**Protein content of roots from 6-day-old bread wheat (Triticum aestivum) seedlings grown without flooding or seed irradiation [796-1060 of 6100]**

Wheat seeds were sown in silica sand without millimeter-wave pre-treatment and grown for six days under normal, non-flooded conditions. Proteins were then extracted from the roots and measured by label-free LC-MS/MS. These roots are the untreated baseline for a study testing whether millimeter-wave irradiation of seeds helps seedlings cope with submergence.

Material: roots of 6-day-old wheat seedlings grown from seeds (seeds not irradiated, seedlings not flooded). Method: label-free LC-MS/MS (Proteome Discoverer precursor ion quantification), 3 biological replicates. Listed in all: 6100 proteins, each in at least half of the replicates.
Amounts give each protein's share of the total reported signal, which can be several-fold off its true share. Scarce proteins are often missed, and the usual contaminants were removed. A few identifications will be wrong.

796. LOC123128045, M20_dimer domain-containing protein [A0A3B6NT08] | 240 ppm
797. LOC123143671, Prolyl endopeptidase [A0A3B6QB56] | 240 ppm
798. LOC123122268, Probable 6-phosphogluconolactonase [A0A3B6MU17] | 240 ppm
799. A0A3B6H5R7, Uncharacterized protein | 240 ppm
800. A0A3B6RP55, Peroxidase | 240 ppm
801. LOC123093205, Phosphoserine aminotransferase [A0A3B6IUL2] | 240 ppm
802. LOC123086820, N-acetyl-glutamate semialdehyde dehydrogenase [A0A3B6HVJ9] | 240 ppm
803. LOC123085667, Uncharacterized protein [A0A3B6HQP9] | 240 ppm
804. LOC123085580, RanBD1 domain-containing protein [A0A3B6HQX5] | 240 ppm
805. LOC123085632, Bet_v_1 domain-containing protein [A0A3B6HU54] | 240 ppm
806. LOC123122837, Beta-glucosidase [A0A3B6MXY0] | 240 ppm
807. LOC123146096, Glutathione reductase [A0A3B6QNV0] | 240 ppm
808. LOC123097895, Heat shock cognate 70 kDa protein [A0A3B6JIR3] | 240 ppm
809. LOC123122396, Aldo_ket_red domain-containing protein [A0A3B6MVZ5] | 230 ppm
810. A0A3B6PLR8, S-adenosylmethionine synthase | 230 ppm
811. 4N5.2, Putative eukaryotic peptide chain release factor subunit 1-3 [I3NM28] | 230 ppm
812. LOC123060814, Salt stress root protein RS1 [A0A3B6EFP8] | 230 ppm
813. LOC123060527, Ribosomal_L7Ae domain-containing protein [W4ZRU3] | 230 ppm
814. A0A3B6FML6, Uncharacterized protein | 230 ppm
815. LOC123121505, Aspartyl aminopeptidase [A0A3B6MRR2] | 230 ppm
816. LOC123122756, Lipoxygenase [A0A3B6MY02] | 230 ppm
817. LOC123191226, Importin N-terminal domain-containing protein [A0A3B6B9S5] | 230 ppm
818. LOC123053681, PCI domain-containing protein [A0A3B6DFJ1] | 230 ppm
819. LOC123097611, HIT domain-containing protein [A0A3B6JKD5] | 230 ppm
820. LOC123146915, Pentacotripeptide-repeat region of PRORP domain-containing protein [A0A3B6RBW3] | 230 ppm
821. LOC123170445, Acyl-coenzyme A oxidase [A0A3B6TLY3] | 230 ppm
822. LOC123063435, Glucan endo-1,3-beta-D-glucosidase [A0A3B6EUA2] | 230 ppm
823. A0A3B6MRE2, Endo-1,3(4)-beta-glucanase | 230 ppm
824. LOC123147500, MI domain-containing protein [A0A3B6RKF9] | 230 ppm
825. LOC123063013, Aldedh domain-containing protein [A0A3B6ENC8] | 230 ppm
826. TRAES_3BF156000070CFD_c1, HP domain-containing protein [A0A080YUG4] | 230 ppm
827. LOC123105304, 40S ribosomal protein S12 [W5FEZ3] | 230 ppm
828. LOC542808, Cellulose synthase [A0A3B6C060] | 230 ppm
829. LOC123131987, L-lactate dehydrogenase [A0A3B6NJD4] | 230 ppm
830. LOC123157430, Glyceraldehyde-3-phosphate dehydrogenase [A0A3B6SSQ7] | 230 ppm
831. CAMPLR22A2D_LOCUS1173, Genome assembly, chromosome: II [A0A2X0S1W6] | 230 ppm
832. LOC123165449, Transaldolase [A0A3B6TFF6] | 230 ppm
833. A0A3B6RAB8, WD_REPEATS_REGION domain-containing protein | 230 ppm
834. LOC123129086, Methyltransf_2 domain-containing protein [A0A3B6NX88] | 230 ppm
835. LOC123162296, Oxidored_FMN domain-containing protein [A0A3B5ZMV6] | 230 ppm
836. TRAES_3BF012100020CFD_c1, NADH-cytochrome b5 reductase [W5CYM2] | 230 ppm
837. LOC123080127, Methyltransferase [A0A3B6GYL6] | 230 ppm
838. LOC123105517, RNA helicase [A0A3B6KP61] | 230 ppm
839. LOC123041288, Phytocyanin domain-containing protein [A0A3B6C5T7] | 230 ppm
840. W5GTW2, Ribosomal_L14e domain-containing protein | 230 ppm
841. LOC123093611, 4-coumarate--CoA ligase [A0A3B6IYT7] | 230 ppm
842. LOC123121422, 4-coumarate--CoA ligase [A0A3B6MRQ0] | 220 ppm
843. LOC100682405, acetyl-CoA C-acyltransferase [A0A3B6PSZ6] | 220 ppm
844. LOC123105519, Serine/threonine-protein phosphatase [A0A3B6MZU1] | 220 ppm
845. LOC123148034, Vacuolar proton pump subunit B [A0A3B6RM15] | 220 ppm
846. LOC123060407, Glutaminyl-tRNA synthetase [A0A3B6EDY7] | 220 ppm
847. ANT-G1, ADP,ATP carrier protein 1, mitochondrial [Q41629] | 220 ppm
848. LOC123167873, 14_3_3 domain-containing protein [A0A3B6TRP9] | 220 ppm
849. CAMPLR22A2D_LOCUS630, Genome assembly, chromosome: II [A0A1D5V1L1] | 220 ppm
850. TRAES_3BF075800080CFD_c1, Germin-like protein [A0A077RU30] | 220 ppm
851. CAMPLR22A2D_LOCUS2142, Genome assembly, chromosome: II [A0A2X0TUN7] | 220 ppm
852. LOC123042903, Peroxidase [A0A3B6CHB5] | 220 ppm
853. LOC123144553, Alkaline/neutral invertase [A0A341XN98] | 220 ppm
854. LOC123181626, Pyruvate kinase [A0A3B5ZV09] | 220 ppm
855. CYP98A10, Cytochrome P450 [Q70EW0] | 220 ppm
856. LOC123097366, Acyl carrier protein [A0A3B6JGU6] | 220 ppm
857. LOC123181940, Complex III subunit 9 [A0A1D5S072] | 220 ppm
858. LOC123138516, Subtilisin-like protease [A0A3B6PT40] | 220 ppm
859. LOC123147663, Malate dehydrogenase [A0A3B5Z5T0] | 220 ppm
860. AQP3, Plasma membrane intrinsic protein [A7J2I2] | 220 ppm
861. LOC123061077, Peroxidase [A0A3B6EGN3] | 220 ppm
862. LOC543065, 68 kDa protein HP68 [Q93YY0] | 220 ppm
863. LOC123051815, COX VIIa-like protein [A0A3B6D8F2] | 220 ppm
864. SOD1, Superoxide dismutase [C3VQ50] | 220 ppm
865. LOC123151091, Glutathione S-transferase [A0A3B6RAZ3] | 220 ppm
866. A0A3B6MQ27, Tropinone reductase-like 3 | 220 ppm
867. LOC123103349, Auxin transport protein BIG [A0A3B6KGY2] | 210 ppm
868. CAMPLR22A2D_LOCUS4557, Genome assembly, chromosome: II [A0A1D5UK41] | 210 ppm
869. LOC543468, Eukaryotic translation initiation factor isoform 4E-2 [Q03389] | 210 ppm
870. LOC123102535, ATP citrate synthase [A0A3B6KDV3] | 210 ppm
871. LOC123146225, Aconitate hydratase [A0A3B6QPD1] | 210 ppm
872. LOC123155688, PKS_ER domain-containing protein [A0A3B6SJT3] | 210 ppm
873. LOC123123294, Uncharacterized protein [A0A1D5ZBB4] | 210 ppm
874. LOC123045928, Heat shock cognate 70 kDa protein [A0A3B6C9B5] | 210 ppm
875. LOC123132276, diaminopimelate decarboxylase [A0A3B6NM55] | 210 ppm
876. P00068, Cytochrome c | 210 ppm
877. LOC123105187, 4Fe-4S ferredoxin-type domain-containing protein [A0A3B6KQS3] | 210 ppm
878. LOC123115454, Peroxidase [A0A3B5YVQ0] | 210 ppm
879. A0A3B6EG32, Ubiquitin carboxyl-terminal hydrolase | 210 ppm
880. LOC123101999, Malate dehydrogenase [A0A3B6KBH5] | 210 ppm
881. LOC123121308, Proton pump-interactor 1 [A0A3B6LLC8] | 210 ppm
882. A0A3B6C4U5, C2 domain-containing protein | 210 ppm
883. gs3, Glutathione synthetase [Q7X9F9] | 210 ppm
884. LOC123057692, Glycosyltransferase [A0A3B6EAV4] | 210 ppm
885. LOC123180962, acetyl-CoA C-acyltransferase [A0A3B5ZTG0] | 210 ppm
886. LOC123099749, AB hydrolase-1 domain-containing protein [A0A3B6JIK9] | 210 ppm
887. LOC123086545, Protein transport protein Sec24-like CEF [A0A3B6HYI3] | 210 ppm
888. LOC123181393, Glutathione S-transferase [A0A3B5ZV61] | 210 ppm
889. LOC123138374, NADH:flavin oxidoreductase/NADH oxidase N-terminal domain-containing protein [A0A3B6PQD2] | 210 ppm
890. LOC123111628, GrpE protein homolog [A0A3B6LKT1] | 210 ppm
891. LOC123132411, Pyruvate, phosphate dikinase [A0A3B5YYS5] | 210 ppm
892. LOC123123169, 40S ribosomal protein S18 [A0A3B6MY06] | 210 ppm
893. WCSP1, Cold shock protein-1 [Q8LPA7] | 210 ppm
894. LOC123063065, RRM domain-containing protein [A0A3B6EN15] | 210 ppm
895. nad9, NADH dehydrogenase subunit9 [F2VQM4] | 210 ppm
896. LOC123094092, Phytocyanin domain-containing protein [A0A3B6J0A2] | 210 ppm
897. A0A3B6KTB3, GRAM domain-containing protein | 210 ppm
898. LOC123093408, Eukaryotic translation initiation factor 3 subunit K [W5DXL5] | 210 ppm
899. LOC123097814, L-ascorbate peroxidase [A0A3B6JL78] | 210 ppm
900. TRAES_3BF091100240CFD_c1, Small ubiquitin-related modifier [W5D2R4] | 210 ppm
901. LOC100037561, RRM domain-containing protein [A0A3B6IKM2] | 210 ppm
902. LOC123113512, Inosine-5'-monophosphate dehydrogenase [A0A3B6LUD2] | 210 ppm
903. LOC123043822, Amylomaltase [A0A3B6C3H5] | 210 ppm
904. A0A3B5XWM4, Acyl-coenzyme A oxidase 4, peroxisomal | 200 ppm
905. LOC123098239, Probable glucan 1,3-alpha-glucosidase [A0A3B6ITN1] | 200 ppm
906. CAMPLR22A2D_LOCUS1416, Genome assembly, chromosome: II [W5B080] | 200 ppm
907. LOC543128, Glycylpeptide N-tetradecanoyltransferase [Q6JGT1] | 200 ppm
908. CAMPLR22A2D_LOCUS5818, Genome assembly, chromosome: II [A0A7H4LRE4] | 200 ppm
909. LOC123103437, UBC core domain-containing protein [A0A3B6KHB9] | 200 ppm
910. LOC123103026, 2-isopropylmalate synthase [A0A3B6KFM7] | 200 ppm
911. LOC123051916, Pyrrolidone-carboxylate peptidase [W5C673] | 200 ppm
912. LOC123181159, BRO1 domain-containing protein [A0A3B5ZSI3] | 200 ppm
913. A0A3B5ZVN8, NADH dehydrogenase [ubiquinone] 1 alpha subcomplex subunit 12 | 200 ppm
914. A0A3B6RRP9, Indole-3-glycerol-phosphate synthase | 200 ppm
915. WCI16, Cold induced 16 [S6AWC2] | 200 ppm
916. LOC123110058, Acetylornithine transaminase [A0A3B5YSI9] | 200 ppm
917. A0A3B6C6G0, 40S ribosomal protein S8 | 200 ppm
918. A0A3B6PKR8, glutathione transferase | 200 ppm
919. LOC123182078, DNA replication licensing factor MCM2 [A0A3B5YZ96] | 200 ppm
920. TRAES_3BF011700090CFD_c1, Serine/threonine-protein phosphatase [A0A077RTW4] | 200 ppm
921. EIF6, Eukaryotic translation initiation factor 6 [W5C7G6] | 200 ppm
922. LOC123069719, PPR_long domain-containing protein [A0A3B6FPE9] | 200 ppm
923. LOC123169611, L-gulonolactone oxidase [A0A3B6TKT3] | 200 ppm
924. LOC123054658, RRM domain-containing protein [A0A3B6DJ76] | 200 ppm
925. LOC123079156, Oxidored_q6 domain-containing protein [A0A1D5W9E8] | 200 ppm
926. LOC123052256, hydroxycinnamoyl-CoA:5-hydroxyanthranilate N-hydroxycinnamoyltransferase [A0A3B6DAJ1] | 200 ppm
927. LOC123051552, Ubiquinol-cytochrome c reductase complex 6.7 kDa protein [A0A341R3N1] | 200 ppm
928. LOC123145557, Usp domain-containing protein [A0A3B6QLB9] | 200 ppm
929. LOC123087052, Adenylyl cyclase-associated protein [A0A3B6I0G2] | 200 ppm
930. LOC123090722, Costars domain-containing protein [A0A3B6IKU9] | 200 ppm
931. LOC100859961, 26S proteasome regulatory subunit RPN11 [G0Z6F1] | 200 ppm
932. TA-MT, Methyltransferase [Q41587] | 200 ppm
933. LOC100873128, Ribosomal_L18_c domain-containing protein [A0A3B6DD91] | 200 ppm
934. LOC123110207, MBD domain-containing protein [A0A3B6LFQ3] | 200 ppm
935. LOC123122789, Sulfate adenylyltransferase [A0A3B6MZ30] | 200 ppm
936. LOC123051583, UDP-glucuronate decarboxylase [A0A3B6DAM6] | 200 ppm
937. LOC123045423, Thioredoxin-dependent peroxiredoxin [A0A3B6C702] | 200 ppm
938. LOC123166123, ANK_REP_REGION domain-containing protein [A0A3B6SG63] | 190 ppm
939. LOC100682509, Protein disulfide-isomerase [A0A3B6QA65] | 190 ppm
940. LOC123146964, Peptidase A1 domain-containing protein [A0A3B6RBJ4] | 190 ppm
941. LOC123123265, Vacuolar protein sorting-associated protein 35 [A0A3B6N148] | 190 ppm
942. LOC123087751, Cellulose synthase [A0A3B6I2S0] | 190 ppm
943. LOC123155944, Tr-type G domain-containing protein [A0A3B6RIT4] | 190 ppm
944. LOC123165014, WD_REPEATS_REGION domain-containing protein [A0A3B6TH58] | 190 ppm
945. A0A3B6EIC0, VIP1 protein | 190 ppm
946. LOC123079215, AAA domain-containing protein [A0A3B6GWD3] | 190 ppm
947. LOC123187772, Trafficking protein particle complex subunit [W5C2Z0] | 190 ppm
948. LOC123091268, Protein TPLATE [A0A3B6IPL6] | 190 ppm
949. LOC101669843, Calnexin [A0A3B6PGD2] | 190 ppm
950. LOC123071017, Usp domain-containing protein [A0A3B6FUI5] | 190 ppm
951. LOC123062012, Signal recognition particle 54 kDa protein [A0A3B5Z2H3] | 190 ppm
952. LOC123063624, Phosphotransferase [A0A3B5Z289] | 190 ppm
953. LOC123062864, Beta-glucosidase [A0A3B6ENN1] | 190 ppm
954. TUBA-4B, Tubulin alpha chain [A4K4Y8] | 190 ppm
955. CAMPLR22A2D_LOCUS3027, Genome assembly, chromosome: II [W5BSX7] | 190 ppm
956. LOC123131953, 3-isopropylmalate dehydratase [A0A3B6NLL1] | 190 ppm
957. LOC123061628, Isocitrate dehydrogenase [A0A3B6EHG7] | 190 ppm
958. LOC123068698, Translocon-associated protein subunit beta [A0A3B6FHR7] | 190 ppm
959. LOC123135574, Carboxypeptidase [A0A3B6PFH4] | 190 ppm
960. LOC123181675, Serine hydroxymethyltransferase [A0A3B5ZV64] | 190 ppm
961. LOC123089813, Uncharacterized protein [A0A3B6IYF2] | 190 ppm
962. LOC123148543, Peptidyl-prolyl cis-trans isomerase [W5H9B7] | 190 ppm
963. MnSOD, Superoxide dismutase [A0A0F7KKA2] | 190 ppm
964. CYN, Cyanate hydratase [A0A3B5ZS22] | 190 ppm
965. LOC123098986, 60S ribosomal protein L21 [A0A3B6JNG2] | 190 ppm
966. LOC123164467, Uncharacterized protein [A0A3B6SD90] | 190 ppm
967. LOC123159425, tricin synthase [A0A3B6SC01] | 190 ppm
968. A0A341W842, Plug_translocon domain-containing protein | 190 ppm
969. LOC123128976, O-methyltransferase domain-containing protein [A0A3B6NXM6] | 180 ppm
970. CAMPLR22A2D_LOCUS1524, Genome assembly, chromosome: II [A0A1D5V328] | 180 ppm
971. LOC123059084, Glyco_hydro_18 domain-containing protein [A0A3B5Y2X5] | 180 ppm
972. LOC123148378, Glutaredoxin-dependent peroxiredoxin [A0A3B6RN44] | 180 ppm
973. LOC123040814, Uncharacterized protein [A0A3B5XWZ1] | 180 ppm
974. TUBB2, Tubulin beta-2 chain [Q9ZRB1] | 180 ppm
975. LOC123097923, Omp85 domain-containing protein [A0A3B6JIU6] | 180 ppm
976. LOC123086366, Long-chain-fatty-acid--CoA ligase [A0A3B6HXW0] | 180 ppm
977. LOC123154062, Uncharacterized protein [A0A341XVR4] | 180 ppm
978. A0A3B6QGW3, 60S ribosomal protein L6 | 180 ppm
979. CAMPLR22A2D_LOCUS810, Lon protease homolog, mitochondrial [W5C618] | 180 ppm
980. TRAES_3BF092100120CFD_c1, Uncharacterized protein [A0A077RYW2] | 180 ppm
981. A0A3B6FKF8, Argonaute 4 | 180 ppm
982. LOC123149461, Nucleosome assembly protein [A0A3B6R922] | 180 ppm
983. LOC123157464, MPN domain-containing protein [A0A3B6SC28] | 180 ppm
984. LOC123103126, 40S ribosomal protein S16 [W5FFT4] | 180 ppm
985. LOC123147553, Carboxypeptidase [A0A3B6RER3] | 180 ppm
986. LOC123162847, Uncharacterized protein [A0A3B5ZP40] | 180 ppm
987. LOC123085064, mitochondrial processing peptidase [A0A3B6HQH0] | 180 ppm
988. A0A3B6PN63, 60S ribosomal protein L6 | 180 ppm
989. LOC123167104, 4-hydroxy-4-methyl-2-oxoglutarate aldolase [A0A341Z8D2] | 180 ppm
990. A0A3B6FWS3, Acetyl-CoA carboxylase | 180 ppm
991. A0A3B6KE69, AMP-binding domain-containing protein | 180 ppm
992. LOC123127611, PCI domain-containing protein [A0A3B6NRL1] | 180 ppm
993. LOC123186690, Peroxidase [A0A3B6B881] | 180 ppm
994. A0A3B5ZPS2, Beta-hexosaminidase | 180 ppm
995. LOC123077748, EF-hand domain-containing protein [A0A3B6GTQ6] | 180 ppm
996. LOC123146327, Eukaryotic translation initiation factor 3 subunit D [A0A3B5Z5F1] | 180 ppm
997. LOC123113661, Abhydrolase_3 domain-containing protein [A0A3B6LUS2] | 180 ppm
998. LOC123190642, Adenosylhomocysteinase [A0A3B6B6M7] | 180 ppm
999. LOC123103256, Methionine S-methyltransferase [A0A3B5YQ67] | 170 ppm
1000. LOC123188139, MO25-like protein [A0A3B6AV80] | 170 ppm
1001. LOC542869, Sucrose-phosphatase [Q9AXK6] | 170 ppm
1002. A0A3B6SST9, DUF2012 domain-containing protein | 170 ppm
1003. LOC100037531, Delta tonoplast intrinsic protein TIP2 [Q6QU78] | 170 ppm
1004. LOC123104315, Proteasome subunit alpha type [W5G0E6] | 170 ppm
1005. LOC123189008, 60S ribosomal protein L35 [A0A3B6AXY4] | 170 ppm
1006. LOC542773, Sucrose:fructan 6-fructosyltransferase [A0A3B6I6G4] | 170 ppm
1007. LOC123095555, Peptidyl-prolyl cis-trans isomerase [A0A3B6JEB6] | 170 ppm
1008. LOC123180675, Cellulose synthase [A0A3B5ZSK3] | 170 ppm
1009. LOC123188854, Aminotran_1_2 domain-containing protein [W5AUD8] | 170 ppm
1010. LOC543496, Phosphoglycerate kinase, chloroplastic [P12782] | 170 ppm
1011. LOC123146354, RNA helicase [A0A3B6QPU4] | 170 ppm
1012. FBA19, Fructose-1,6-bisphosphate aldolase 19 [A0A1D6C057] | 170 ppm
1013. LOC123165867, Glutathione transferase [A0A3B5ZQK3] | 170 ppm
1014. LOC123145298, Non-haem dioxygenase N-terminal domain-containing protein [A0A3B6QHC3] | 170 ppm
1015. SST-A2b, Sucrose:sucrose-1-fructosyltransferase [A0A165ZY72] | 170 ppm
1016. LOC123113200, Pyruvate dehydrogenase E1 component subunit beta [A0A3B6LSP9] | 170 ppm
1017. LOC123181103, 40S ribosomal protein S17 [A0A3B5ZSU0] | 170 ppm
1018. MCM7, DNA replication licensing factor MCM7 [A0A1D6A2H3] | 170 ppm
1019. NHO1-2D, Glycerol kinase [A0A3B6DMD0] | 170 ppm
1020. LOC123044241, Stress-response A/B barrel domain-containing protein [A0A3B6C2L2] | 170 ppm
1021. TAA_ctg0661b.00070.1, Glucan endo-1,3-beta-glucosidase GII,putative, expressed [D8L9Q2] | 170 ppm
1022. A0A3B6DLG7, Uncharacterized protein | 170 ppm
1023. LOC123143226, Glutamine amidotransferase [A0A3B6QCI4] | 170 ppm
1024. LOC123087153, 4-hydroxy-7-methoxy-3-oxo-3,4-dihydro-2H-1,4-benzoxazin-2-yl glucosidebeta-D-glucosidase [A0A3B6I0V6] | 170 ppm
1025. LOC542932, ATP synthase subunit O, mitochondrial [A0A3B6QK15] | 170 ppm
1026. LOC123157858, protein disulfide-isomerase [A0A3B6SBW2] | 170 ppm
1027. LOC123086144, Uncharacterized protein [W5ET99] | 170 ppm
1028. LOC123111831, WD_REPEATS_REGION domain-containing protein [A0A3B6LLP4] | 160 ppm
1029. LOC123122390, Alpha-galactosidase [A0A3B5YX89] | 160 ppm
1030. AQP1a, Plasma membrane intrinsic protein [E6YBC7] | 160 ppm
1031. TRAES_3BF062500090CFD_c1, Single-stranded DNA binding protein Ssb-like OB fold domain-containing protein [A0A077RVD7] | 160 ppm
1032. A0A3B6EIL8, Trehalose 6-phosphate phosphatase | 160 ppm
1033. LOC123168707, Prolyl endopeptidase [A0A3B6TNC4] | 160 ppm
1034. LOC123190619, Carboxypeptidase [A0A3B6B6H9] | 160 ppm
1035. LOC123045995, Glutaredoxin domain-containing protein [A0A3B6C9E7] | 160 ppm
1036. A7XDG5, Peptidyl-prolyl cis-trans isomerase | 160 ppm
1037. NRX1-2BL, Nucleoredoxin [A0A6G7MC48] | 160 ppm
1038. LOC123087593, Nascent polypeptide-associated complex subunit beta [A0A3B6HYW3] | 160 ppm
1039. LOC100037598, Cytochrome b5 heme-binding domain-containing protein [A0A3B5YW83] | 160 ppm
1040. LOC123051453, Ribosomal protein L19 [A0A3B6DA12] | 160 ppm
1041. TRAES_3BF035300150CFD_c1, NmrA domain-containing protein [A0A077RNT9] | 160 ppm
1042. LOC123100228, FAD_binding_3 domain-containing protein [A0A3B6JNS2] | 160 ppm
1043. LOC123044996, Pre-mRNA-processing factor 19 [A0A1D5S088] | 160 ppm
1044. LOC123121740, PKS_ER domain-containing protein [A0A3B6MT33] | 160 ppm
1045. CAMPLR22A2D_LOCUS4516, Peroxidase [A0A096UN06] | 160 ppm
1046. CAMPLR22A2D_LOCUS2615, NAD(P)H dehydrogenase (quinone) [A0A1D5UTZ2] | 160 ppm
1047. LOC123150993, COP9 signalosome complex subunit 6 [A0A3B6RHM4] | 160 ppm
1048. LOC123188990, 40S ribosomal protein S8 [A0A3B6AYT7] | 160 ppm
1049. TRAES_3BF049800100CFD_c1, Uncharacterized protein [A0A077RYE2] | 160 ppm
1050. LOC123139158, Transmembrane 9 superfamily member [A0A3B6PTV7] | 160 ppm
1051. prc1, Peroxidase [B4F6F4] | 160 ppm
1052. LOC123150903, SCP domain-containing protein [A0A3B6RC60] | 160 ppm
1053. LOC123132536, Fiber protein Fb15 [A0A3B6NPC1] | 160 ppm
1054. LOC123121695, 60S ribosomal protein L34 [W5EWD3] | 160 ppm
1055. TRAES_3BF082800140CFD_c1, Uncharacterized protein [W5CP67] | 160 ppm
1056. CAMPLR22A2D_LOCUS3646, Genome assembly, chromosome: II [A0A2X0TY93] | 160 ppm
1057. LOC123106056, Acid phosphatase [A0A3B6KRS1] | 160 ppm
1058. Chi, Chitinase [Q8W428] | 160 ppm
1059. LOC123137711, Tripeptidyl-peptidase II [A0A3B6PPY5] | 160 ppm
1060. LOC123149330, Acetyltransferase component of pyruvate dehydrogenase complex [A0A3B6R751] | 160 ppm